Tent4b (Terminal nucleotidyltransferase 4B), Mus musculus [Q68ED3]

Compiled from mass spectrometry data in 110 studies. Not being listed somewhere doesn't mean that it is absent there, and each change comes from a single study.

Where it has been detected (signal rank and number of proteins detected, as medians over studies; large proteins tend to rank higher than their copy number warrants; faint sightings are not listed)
* Th17 cells; #1600 of 6000 (1 study)
* E0771 cells; #1800 of 6000 (1 study)
* Hepa 1-6 cells; #2300 of 7800 (1 study)
* forearm bone; #2200 of 6400 (1 study)
* activated CD4+ T cells; #1900 of 4600 (2 studies)
* induced regulatory T cells; #1700 of 3800 (1 study)
* pelvis; #2200 of 6100 (1 study)
* CGR8 cells; #2400 of 6000 (1 study)
* B cells; #2700 of 6800 (2 studies, 1300 to 4200)
* lineage-negative bone marrow cells; #2100 of 4000 (1 study)
* retina; #2900 of 7300 (3 studies, 2700 to 4700)
* activated B cells; #3100 of 7800 (2 studies, 3000 to 3200)
* femur; #3000 of 6200 (1 study)
* embryonic stem cells; #3100 of 6200 (12 studies, middle half 2700 to 3400)
* CD8+ T cells; #3200 of 6800 (9 studies, middle half 2300 to 3300)
* naive CD4+ T cells; #2500 of 4200 (2 studies, 2000 to 3100)
* thymus; #3500 of 7900 (2 studies, 2500 to 4600)
* naive CD8+ T cells; #2700 of 4700 (2 studies, 2600 to 2900)
* CD4+ T cells; #3400 of 7200 (4 studies, 1800 to 4500)
* Th2 cells; #3500 of 7200 (2 studies)
* BMA3.1A7 cells; #3100 of 5500 (1 study)
* B16-F10 cells; #3700 of 7400 (1 study)
* colon epithelium (Mus musculus with Citrobacter rodentium); #3400 of 6300 (1 study)
* immortalized bone marrow-derived macrophages; #3400 of 6300 (1 study)
* IMG microglial cells; #3800 of 7700 (2 studies, 3400 to 4300)
* kidney tubules; #3600 of 6600 (1 study)
* lymph node T cells; #3700 of 7000 (1 study)
* retinal progenitor cells; #3100 of 4700 (1 study)
* T cells; #3700 of 6800 (2 studies, 3100 to 4300)
* hepatoma cells; #4200 of 8600 (1 study)
* spermatogonia; #3500 of 5900 (2 studies, 2900 to 4100)
* J774A.1 cells; #3700 of 5900 (1 study)
* RAW264.7 cells; #3500 of 5500 (2 studies, 2800 to 4300)
* spermatocytes; #4000 of 7000 (1 study)
* pluripotent stem cells; #4000 of 7000 (1 study)
* splenic red pulp macrophages; #3900 of 6400 (1 study)
* C2C12 cells; #4200 of 7200 (1 study)
* bone marrow inflammatory monocytes; #4100 of 6700 (1 study)
* cytotoxic T cells; #4100 of 6700 (4 studies, 2800 to 4200)
* embryonic fibroblasts; #4200 of 6900 (7 studies, 1100 to 6100)
* liver; #4500 of 7300 (9 studies, middle half 1600 to 5200)
* NIH-3T3 cells; #4300 of 6800 (1 study)
* BV-2 cells; #4400 of 7100 (2 studies, 3200 to 5600)
* blood progenitor cells; #4800 of 8300 (1 study)
* colon epithelial cells; #4600 of 7300 (2 studies, 4300 to 4900)
* hematopoietic progenitor cells; #4600 of 6600 (1 study)
* bone marrow-derived macrophages; #5100 of 8000 (2 studies, 5000 to 5200)
* kidney; #5300 of 8600 (2 studies, 3800 to 6800)
* testis; #5600 of 9600 (2 studies, 5300 to 5900)
* glomeruli; #5700 of 9700 (1 study)
* microglia; #4900 of 7400 (1 study)
* spinal cord macrophages; #5700 of 8400 (1 study)
* MIN6 cells; #5700 of 8300 (1 study)
* lung; #6700 of 9700 (1 study)

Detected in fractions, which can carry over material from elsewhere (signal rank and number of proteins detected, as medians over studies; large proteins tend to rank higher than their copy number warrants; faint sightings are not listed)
* RAW264.7 cells, phagosomes; #820 of 2800 (1 study)
* embryonic stem cells, chromatin; #1300 of 6100 (2 studies, 940 to 1700)
* pluripotent stem cells, chromatin; #1400 of 5600 (1 study)
* gonadal white adipocytes, culture medium; #1600 of 6900 (1 study)
* C2C12 cells, nucleus; #1600 of 5800 (1 study)
* embryonic stem cells, nucleus; #1900 of 6700 (1 study)

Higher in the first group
* primary B cells from mouse lymph nodes, activated in culture; LPS + IL-4 stimulation vs naive: 3.1x (n=3)
* primary B cells from mouse lymph nodes; activated vs naive: 2.8x (n=3)
* CD19+ B cells sorted from lymph nodes of adult C57BL/6 mice; LPS and IL-4 (24 h) vs naive: 2x (n=3)
* B cells purified from lymph nodes of adult C57BL/6 mice; anti-CD40 + IL-4 (40 h) vs naive: 1.6x (n=3)
* B cells purified from lymph nodes of adult C57BL/6 mice; anti-IgM (40 h) vs naive: 1.8x (n=3)
* B cells purified from lymph nodes of adult C57BL/6 mice; anti-IgM + anti-CD40 (40 h) vs naive: 1.8x (n=3)
* B cells purified from lymph nodes of adult C57BL/6 mice; anti-IgM + anti-CD40 + IL-4 (40 h) vs naive: 1.8x (n=3)
* B cells purified from lymph nodes of adult C57BL/6 mice; anti-IgM + IL-4 (40 h) vs naive: 1.8x (n=3)
* primary CD4+ T cells from mice transduced with an empty vector; CD3/CD28 activation for 48 h vs non-stimulated, empty vector: 1.6x (n=4)
* EpCAM+ colonic epithelial cells sorted from distal colon of C57BL/6 mice; wild-type C. rodentium-attached cells (6 dpi) vs uninfected: 1.3x (n=3)
* EpCAM+ colonic epithelial cells sorted from distal colon of C57BL/6 mice; CRM12 C. rodentium-attached cells (6 dpi) vs uninfected: 1.4x (n=3)
* in vitro activated cytotoxic T lymphocytes from mouse, maintained in IL-2; Usp30 knockout vs wild type, IL-2 maintained: 1.5x (n=4)
* immortalized bone-marrow-derived macrophages from mice; transfected Kdo2-lipid A (1 ng/mL, 24 h) vs untreated: 29x (n=3)
* immortalized bone-marrow-derived macrophages from mice; Pam3CSK4 priming then transfected lipid IVa vs untreated: 30x (n=3)
* intestinal epithelial cells isolated from the colon of mice; wild-type Citrobacter rodentium infection vs uninfected: 1.8x (n=2)

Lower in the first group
* splenic follicular B cells from mice, sorted and activated in culture with anti-IgM and IL-4 for 24 h; Myc knockout vs control: 1.6x (n=3)
* primary B cells from mouse lymph nodes, activated in culture; rapamycin vs no rapamycin, both with anti-IgM + anti-CD40 + IL-4: 1.6x (n=3)
* EpCAM+ colonic epithelial cells sorted from distal colon of C57BL/6 mice; C. rodentium-attached vs non-attached cells, wild-type infection at 6 dpi: 1.4x (n=3)
* chromatin purified by SPACE from 46C mouse embryonic stem cells; 2i + LIF medium vs serum + LIF medium: 1.9x (n=2)
* cultured primary mouse mast cells; IgE and IL-4 vs untreated: 1.9x (n=4)
* cultured primary mouse mast cells; IgE and IL-33 vs untreated: 1.7x (n=4)
* cultured primary mouse mast cells; IL-4 and IL-33 vs untreated: 1.8x (n=4)
* cultured primary mouse mast cells; IgE, IL-4 and IL-33 vs untreated: 2.1x (n=4)
* phagosomes isolated from RAW264.7 mouse macrophages; IFN-γ activation vs resting: 9.9x (n=3)

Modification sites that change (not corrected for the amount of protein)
* S44 phosphorylation (Q68ED3): mouse 3T3-L1 adipocytes differentiated in culture; insulin (100 nM, 10 min) vs no insulin, in control cells: 5x higher (n=6)
* S44 phosphorylation (Q68ED3): mouse 3T3-L1 adipocytes differentiated in culture; insulin (100 nM, 10 min) vs no insulin, in TNF-treated cells: 12x higher (n=4)
* S44 phosphorylation (Q68ED3): mouse 3T3-L1 adipocytes differentiated in culture; insulin (100 nM, 10 min) vs no insulin, in MPQ-treated cells: 4.3x higher (n=4)
* S44 phosphorylation (Q68ED3): mouse 3T3-L1 adipocytes differentiated in culture; TNF vs untreated, both unstimulated: 3x lower (n=4)
* S48 phosphorylation (Q68ED3): mouse 3T3-L1 adipocytes differentiated in culture; insulin (100 nM, 10 min) vs no insulin, in control cells: 6.7x higher (n=6)
* S48 phosphorylation (Q68ED3): mouse 3T3-L1 adipocytes differentiated in culture; insulin (100 nM, 10 min) vs no insulin, in TNF-treated cells: 11x higher (n=4)
* S50 phosphorylation (Q68ED3): mouse 3T3-L1 adipocytes differentiated in culture; insulin (100 nM, 10 min) vs no insulin, in control cells: 3.5x higher (n=6)
* S50 phosphorylation (Q68ED3): mouse 3T3-L1 adipocytes differentiated in culture; insulin (100 nM, 10 min) vs no insulin, in TNF-treated cells: 9.4x higher (n=4)
* S50 phosphorylation (Q68ED3): mouse 3T3-L1 adipocytes differentiated in culture; insulin (100 nM, 10 min) vs no insulin, in MPQ-treated cells: 3.5x higher (n=4)
* S50 phosphorylation (Q68ED3): mouse Ba/F3 pro-B cells expressing JAK2; EPO vs untreated, wild-type JAK2: 5.3x lower (n=4)
* S50 phosphorylation (Q68ED3): mouse Ba/F3 pro-B cells expressing JAK2; ruxolitinib and EPO vs EPO alone, wild-type JAK2: 5.6x higher (n=4)
* S50 phosphorylation (Q68ED3): ULK1/ULK2 double knockout mouse embryonic fibroblasts; HBSS starvation (1 h) vs fed DMEM, in ULK1-re-expressing cells: 2.3x higher (n=5)
* S54 phosphorylation (Q68ED3): mouse Ba/F3 pro-B cells expressing JAK2; ruxolitinib and EPO vs EPO alone, wild-type JAK2: 2.4x higher (n=4)
* S545 phosphorylation (Q68ED3): mouse 3T3-L1 adipocytes differentiated in culture; insulin (100 nM, 10 min) vs no insulin, in control cells: 3.2x higher (n=6)
* S545 phosphorylation (Q68ED3): cortex of 4-6 week-old mice; TrkC D240A;D242A knock-in vs wild type: 1.3x higher (n=4)
* S545 phosphorylation (Q68ED3): mouse NIH3T3 cell clones stably expressing human Erk1; day 3 vs day 1 after plating, Erk1 R84H: 2.5x lower (n=3)
* S545 phosphorylation (Q68ED3): mouse NIH3T3 cell clones stably expressing human Erk1; BVD-523 vs no inhibitor, Erk1 R84S, day 3: 3.5x lower (n=3)
* S57 phosphorylation (Q68ED3): mouse 3T3-L1 adipocytes differentiated in culture; insulin (100 nM, 10 min) vs no insulin, in control cells: 5.4x lower (n=6)
* S58 phosphorylation (Q68ED3): ULK1/ULK2 double knockout mouse embryonic fibroblasts; HBSS starvation (1 h) vs fed DMEM, in ULK1-re-expressing cells: 2.1x lower (n=5)